**Chromatin-enriched proteins of untreated wild-type mouse embryonic stem cells in Lif medium (1 to 325 of 4231)**

Wild-type mouse embryonic stem cells were moved from naive 2i/Lif medium to serum medium with Lif alone, which shifts them toward a primed state with high DNA methyltransferase activity. Chromatin was enriched by stepwise detergent and salt extraction, then Benzonase digestion and sonication of the final pellet. The cells served as untreated controls in a study of how decitabine and azacytidine trap DNA methyltransferases on DNA and trigger DNA repair.

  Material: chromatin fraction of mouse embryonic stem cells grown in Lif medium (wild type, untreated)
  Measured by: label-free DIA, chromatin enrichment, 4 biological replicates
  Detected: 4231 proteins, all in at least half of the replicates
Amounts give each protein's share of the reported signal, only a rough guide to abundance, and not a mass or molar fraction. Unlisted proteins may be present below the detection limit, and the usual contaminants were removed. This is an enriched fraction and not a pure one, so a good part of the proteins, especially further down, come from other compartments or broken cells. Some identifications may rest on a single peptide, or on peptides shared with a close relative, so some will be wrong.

| Symbol | Share (%) |
| --- | --- |
| H4c1 | 24 |
| H2bc12 | 6.4 |
| H1-2 | 4.4 |
| H1-5 | 2.5 |
| Fbl | 2.4 |
| Ncl | 1.5 |
| H2az1/H2az2 | 1.1 |
| H1-4 | 0.98 |
| Actg1 | 0.9 |
| Dnmt3l | 0.75 |
| Npm1 | 0.63 |
| Rpl27 | 0.61 |
| Mybbp1a | 0.55 |
| Top2a | 0.52 |
| Hnrnpc | 0.51 |
| Lmnb1 | 0.51 |
| Ddx21 | 0.49 |
| Nolc1 | 0.49 |
| Rps27a | 0.47 |
| Hnrnpa3 | 0.46 |
| Ddx5 | 0.45 |
| Eif6 | 0.43 |
| Nop2 | 0.41 |
| Nop56 | 0.41 |
| Rpl27a | 0.39 |
| Hnrnpd | 0.39 |
| Rpl7 | 0.38 |
| Wdr43 | 0.35 |
| Dhx9 | 0.35 |
| Srsf3 | 0.35 |
| Srsf6 | 0.34 |
| Srsf1 | 0.31 |
| Rps9 | 0.31 |
| Ran | 0.31 |
| Eef1a1 | 0.3 |
| Hnrnpa2b1 | 0.29 |
| Hnrnpa1 | 0.28 |
| Hspa5 | 0.28 |
| Ddx27 | 0.27 |
| Hspa8 | 0.27 |
| H2ac20/Hist2h2aa1 | 0.26 |
| Smarca5 | 0.26 |
| Rpl6 | 0.26 |
| Rpl15 | 0.25 |
| Hnrnpm | 0.25 |
| Elavl1 | 0.25 |
| Gtpbp4 | 0.24 |
| Nat10 | 0.23 |
| Snrpd3 | 0.22 |
| Rpl38 | 0.22 |
| Rrp9 | 0.22 |
| Macroh2a1 | 0.21 |
| Rcc1 | 0.2 |
| Lin28a | 0.2 |
| Gar1 | 0.2 |
| Kpnb1 | 0.2 |
| Rpl22 | 0.2 |
| Pes1 | 0.2 |
| Hnrnpu | 0.2 |
| Vim | 0.19 |
| Rpl7l1 | 0.19 |
| Srsf7 | 0.19 |
| Utp4 | 0.19 |
| Mrto4 | 0.19 |
| Heatr1 | 0.19 |
| Cbx1 | 0.19 |
| Ssrp1 | 0.19 |
| Wdr3 | 0.18 |
| Rpl13 | 0.18 |
| Eif4a3 | 0.17 |
| Hmga1 | 0.17 |
| Nacc1 | 0.17 |
| Top1 | 0.17 |
| Trim28 | 0.17 |
| Rpl36 | 0.16 |
| Utp6 | 0.16 |
| H3-5/H3c1/H3c2/… | 0.16 |
| Eif4a1 | 0.16 |
| Wdr36 | 0.16 |
| Igf2bp1 | 0.16 |
| Rpl18 | 0.16 |
| Slc25a5 | 0.15 |
| Rbmxl1 | 0.15 |
| Ilf2 | 0.15 |
| Tuba1b/Tuba1a/Tuba1c | 0.15 |
| Psip1 | 0.15 |
| Supt16h | 0.15 |
| Pwp2 | 0.15 |
| Imp4 | 0.15 |
| Dek | 0.15 |
| Rcl1 | 0.15 |
| Hnrnpk | 0.15 |
| Snrpd1 | 0.15 |
| Rpl30 | 0.15 |
| H2bc1 | 0.14 |
| Rpf2 | 0.14 |
| Emg1 | 0.14 |
| Rrs1 | 0.14 |
| Ebna1bp2 | 0.14 |
| Noc2l | 0.14 |
| Matr3 | 0.13 |
| Dcaf13 | 0.13 |
| Raly | 0.13 |
| Ptbp1 | 0.13 |
| Hnrnpl | 0.13 |
| Rps25 | 0.12 |
| Snrpe | 0.12 |
| Rps15a | 0.12 |
| Rps18 | 0.12 |
| Rpl4 | 0.12 |
| Hnrnph1 | 0.12 |
| Noc4l | 0.12 |
| Nsun2 | 0.12 |
| Coil | 0.12 |
| Sfpq | 0.11 |
| Dnmt3a | 0.11 |
| Ubtf | 0.11 |
| Pabpn1 | 0.11 |
| Rps16 | 0.11 |
| Baz1b | 0.11 |
| Nop58 | 0.11 |
| Dnttip2 | 0.11 |
| Hells | 0.11 |
| Wdr74 | 0.11 |
| Syncrip | 0.11 |
| Sf3b1 | 0.11 |
| Rps13 | 0.11 |
| Rsl1d1 | 0.11 |
| Ddx54 | 0.11 |
| Ddx47 | 0.11 |
| L1td1 | 0.11 |
| Krr1 | 0.11 |
| Ddx56 | 0.1 |
| Ftsj3 | 0.1 |
| Nsa2 | 0.1 |
| Ddx39b | 0.1 |
| Dppa4 | 0.1 |
| Noc3l | 0.1 |
| Pcbp1 | 0.099 |
| U2af2 | 0.099 |
| Magoh/Magohb | 0.098 |
| Rpl7a | 0.098 |
| Rbbp4 | 0.098 |
| Rif1 | 0.098 |
| Ngdn | 0.098 |
| Lmna | 0.097 |
| Kpna2 | 0.096 |
| Pcbp2 | 0.096 |
| Rpl17 | 0.096 |
| Npm3 | 0.095 |
| Utp20 | 0.094 |
| Esrrb | 0.092 |
| Ddx18 | 0.09 |
| Dnmt3b | 0.089 |
| Ruvbl2 | 0.089 |
| Kif22 | 0.089 |
| Snrpd2 | 0.089 |
| Ppp1ca | 0.088 |
| Hdac1 | 0.087 |
| Pum3 | 0.084 |
| H1-1 | 0.083 |
| Nip7 | 0.082 |
| Nop14 | 0.081 |
| Baz2a | 0.081 |
| Hnrnpul2 | 0.081 |
| Nup133 | 0.08 |
| Trip12 | 0.08 |
| Tubb5 | 0.08 |
| Eftud2 | 0.079 |
| Rrp12 | 0.079 |
| Ddb1 | 0.079 |
| Hsp90ab1 | 0.078 |
| Rangap1 | 0.078 |
| Alyref | 0.078 |
| Rbmxl2 | 0.078 |
| Wdr75 | 0.077 |
| Ddx3x | 0.076 |
| Cbx3 | 0.076 |
| Ruvbl1 | 0.076 |
| Ints2 | 0.075 |
| Pdcd11 | 0.075 |
| Rbm14 | 0.075 |
| Wdr46 | 0.075 |
| Nol6 | 0.074 |
| Nup43 | 0.074 |
| Bms1 | 0.073 |
| Rexo4 | 0.073 |
| Surf6 | 0.072 |
| Sall4 | 0.072 |
| Actl6a | 0.072 |
| Imp3 | 0.072 |
| Sf3b2 | 0.071 |
| Bop1 | 0.071 |
| Nup160 | 0.071 |
| Msl2 | 0.071 |
| Fcf1 | 0.07 |
| Rsf1 | 0.07 |
| H2bc21 | 0.07 |
| Jade1 | 0.069 |
| Dhx15 | 0.069 |
| Sf3b3 | 0.069 |
| Rbbp7 | 0.069 |
| Rps3a | 0.068 |
| Tbl3 | 0.067 |
| Lmnb2 | 0.067 |
| Ddx10 | 0.067 |
| Snrnp200 | 0.066 |
| Smc1a | 0.066 |
| Aatf | 0.065 |
| Cebpz | 0.064 |
| Rbm34 | 0.063 |
| Utp14a | 0.062 |
| Ddx49 | 0.062 |
| Nup85 | 0.06 |
| Glyr1 | 0.06 |
| Nup153 | 0.06 |
| Abt1 | 0.059 |
| Mak16 | 0.059 |
| Rbpms2 | 0.058 |
| Ahctf1 | 0.058 |
| Snrpf | 0.058 |
| Rrp1b | 0.057 |
| Prpf8 | 0.057 |
| Snrpa1 | 0.057 |
| Nup98 | 0.057 |
| Safb | 0.056 |
| Rpl5 | 0.056 |
| Nvl | 0.056 |
| Rpl24 | 0.056 |
| Acin1 | 0.055 |
| Mki67 | 0.055 |
| Ranbp2 | 0.055 |
| Mtrex | 0.054 |
| Myef2 | 0.054 |
| Prpf19 | 0.054 |
| Dnmt1 | 0.052 |
| Rfc4 | 0.052 |
| Tmpo | 0.052 |
| Ddx52 | 0.052 |
| Nup93 | 0.052 |
| LRWD1 | 0.052 |
| Tpr | 0.052 |
| Rps10 | 0.052 |
| Kdm2a | 0.051 |
| Dkc1 | 0.051 |
| Rps6 | 0.051 |
| Tuba4a | 0.051 |
| Fau | 0.051 |
| Rps3 | 0.05 |
| Smarca4 | 0.05 |
| Hnrnpab | 0.05 |
| Wdr12 | 0.05 |
| Nup50 | 0.049 |
| Uhrf1 | 0.049 |
| Rps17 | 0.049 |
| Snrnp40 | 0.049 |
| Rbm28 | 0.049 |
| Tuba3a | 0.049 |
| Polr1c | 0.049 |
| Rbm19 | 0.049 |
| Cbx5 | 0.049 |
| Bysl | 0.048 |
| Ddx24 | 0.048 |
| Rpl9 | 0.048 |
| Mta1 | 0.048 |
| Utp11 | 0.048 |
| Dppa2 | 0.047 |
| Incenp | 0.047 |
| Gatad2a | 0.047 |
| Brix1 | 0.047 |
| Chd4 | 0.047 |
| Rpl3 | 0.047 |
| Eed | 0.047 |
| Gapdh | 0.046 |
| Pak1ip1 | 0.046 |
| Thrap3 | 0.046 |
| Nxf1 | 0.046 |
| Trim24 | 0.046 |
| Nup205 | 0.045 |
| Nop53 | 0.045 |
| Hspa13 | 0.045 |
| Exosc8 | 0.045 |
| Sgo2a | 0.045 |
| Hspb1 | 0.044 |
| Cdc5l | 0.044 |
| Rps8 | 0.044 |
| Nup37 | 0.044 |
| Nup107 | 0.043 |
| Rbpj | 0.043 |
| Dhx37 | 0.043 |
| Rpl23a | 0.043 |
| Rps19bp1 | 0.043 |
| Ccdc86 | 0.042 |
| Rnf2 | 0.042 |
| Orc1 | 0.042 |
| Cenpv | 0.042 |
| Nup155 | 0.042 |
| Lbr | 0.041 |
| Ddx23 | 0.041 |
| Rpl26 | 0.041 |
| Khdrbs1 | 0.041 |
| Ywhae | 0.041 |
| Eif2s3x | 0.041 |
| Ina | 0.04 |
| Rpl14 | 0.04 |
| Rpl12 | 0.04 |
| Ezh2 | 0.04 |
| Cdca7 | 0.04 |
| Nol11 | 0.039 |
| Hnrnpf | 0.039 |
| Nol10 | 0.039 |
| Lyar | 0.039 |
| Rfc3 | 0.039 |
| Utp18 | 0.039 |
| Rrp1 | 0.039 |
| Sin3a | 0.039 |
| Plec | 0.039 |
| Tasor | 0.038 |
| Rpl31 | 0.038 |
| Srsf10 | 0.038 |
| Bclaf1 | 0.038 |
| Lrrc59 | 0.038 |
| Nle1 | 0.038 |
| Sf3b6 | 0.038 |
| Urb1 | 0.038 |

Core and linker histones lead the list, followed by nucleolar proteins such as fibrillarin, nucleolin and nucleophosmin, and by splicing factors and hnRNPs, which is typical of a chromatin-enriched fraction that still carries ribonucleoprotein. DNMT3L, a catalytically inactive cofactor of the de novo methyltransferases, ranks high. Ribosomal proteins and some chaperones remain, so the fraction is enriched rather than pure.